== Plasmodium falciparum PF3D7_1242100 – Uncharacterized protein ==

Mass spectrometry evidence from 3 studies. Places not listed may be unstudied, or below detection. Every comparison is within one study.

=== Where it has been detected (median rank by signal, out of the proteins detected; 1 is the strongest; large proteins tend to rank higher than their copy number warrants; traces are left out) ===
- asexual blood stage (Plasmodium falciparum with Homo sapiens) [#2900 of 5900 (1 study)]
- cultured cells [#2500 of 3600 (1 study)]

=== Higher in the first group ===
- GID2 knockout vs wild type [Plasmodium falciparum parasites in cultured human red blood cells, whole cell lysate]: 2× (n=5)

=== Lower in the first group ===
- DPL deletion vs wild type, day 6 [Plasmodium falciparum IGP2 gametocytes in cultured human red blood cells]: 1.7× (n=4)